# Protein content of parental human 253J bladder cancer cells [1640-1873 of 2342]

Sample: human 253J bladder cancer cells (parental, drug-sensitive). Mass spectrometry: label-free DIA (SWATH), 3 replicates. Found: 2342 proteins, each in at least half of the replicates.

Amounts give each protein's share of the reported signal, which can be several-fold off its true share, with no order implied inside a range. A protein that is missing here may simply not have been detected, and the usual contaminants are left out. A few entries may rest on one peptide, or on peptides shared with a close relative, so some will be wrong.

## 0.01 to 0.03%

- ABCC3
- ABCF2
- ACACA
- ACIN1
- AGFG1
- AK4
- AKR7A2
- ARFIP1
- ARL1
- ARPC3
- ATP2B1
- ATP6V1B2
- B3GAT3
- BICD2
- BID
- BPNT1
- BRAT1
- BZW1
- C12orf57
- CASP3
- CASP8
- CC2D1A
- CCDC43
- CCDC6
- CD58
- CD81
- CDC42
- CDC42EP4
- CHORDC1
- CLINT1
- CNOT2
- COPE
- COX5B
- CPNE3
- CPPED1
- CPSF7
- CREB1
- CRIP2
- CSK
- CSNK2B
- CSRP2
- CTSC
- CUL1
- CYRIB
- DDAH2
- DDI2
- DDX23
- DDX50
- DHX38
- DIPK2A
- DKC1
- DLD
- DNAJC13
- DNAJC7
- DNMT1
- EIF2B4
- EIF2S2
- ENOPH1
- ERLEC1
- EZR
- FAF2
- FAHD1
- FAM114A2
- FARSB
- FDXR
- FIP1L1
- FTL
- GBE1
- GFM1
- GMPPB
- GPD2
- GSK3A
- GSTZ1
- HAT1
- HEXB
- HIBADH
- HMGCS1
- HNRNPA3
- HSPH1
- ID1
- IDH2
- IFIT5
- IPO4
- ISY1
- ITGB3
- ITSN1
- KYAT3
- LAP3
- LARP1
- LLGL1
- LTA4H
- MACF1
- MAN2A1
- MCCC2
- MGAT1
- MPRIP
- MPST
- MRI1
- MRPL17
- MRPL49
- MRPL50
- MTCL1
- MYCBP
- NAA15
- NAA25
- NCAM1
- NDUFA10
- NIP7
- NIPSNAP1
- NOB1
- NPLOC4
- NUDT2
- NUDT4
- NUP54
- NUP62
- NUP93
- OSBP
- PGAM5
- PGM3
- PGPEP1
- PHF5A
- PLAU
- PMPCA
- PODXL
- POFUT1
- PON2
- PPA2
- PPP1R18
- PPP1R9B
- PPP2R2A
- PREPL
- PRPF6
- PTPN11
- PTRHD1
- PUF60
- PUS1
- RAB32
- RAB34
- RAB3GAP2
- RALA
- RBBP5
- RBM10
- RBM47
- RIPK1
- RMDN3
- RNPEP
- RO60
- RPL22L1
- RPRD1B
- RRP1
- SDHB
- SEC16A
- SEC24D
- SEC61B
- SERPINE2
- SFXN3
- SHMT1
- SIPA1L3
- SLC44A1
- SLC7A5
- SLFN5
- SLIRP
- SLTM
- SNAP29
- SNAPIN
- SNF8
- SNX12
- SPATS2L
- SSU72
- STAM2
- STK24
- STX5
- STXBP3
- SUCLA2
- SUGT1
- SUPT16H
- SUPT5H
- SYNPO
- TAF10
- TAPBP
- TBL1XR1
- TBL3
- THOP1
- TMEM11
- TMEM165
- TOMM40
- TOMM70
- TPBG
- TRA2A
- TRAPPC3
- TRIM25
- TRIO
- TSG101
- TUBB
- TUBB2A
- TUBB6
- UBA5
- UFL1
- VAC14
- VPS25
- VPS45
- WASF2
- WDR18
- WDR33
- WIPF2
- XRN2

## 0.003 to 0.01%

- AQR
- BGN
- BROX
- CCN1
- CPNE1
- CTSZ
- EXOSC9
- HAGH
- IMP4
- LTBP4
- NCAPG
- NCBP1
- NUP155
- NUP205
- PALLD
- PDCL3
- PIR
- PRPF3
- QKI
- RBMS1
- SF3A3
- SLAIN2
- TES
- TNPO3
- TP53BP1
- TRIP4
- TRMT61A
- UBFD1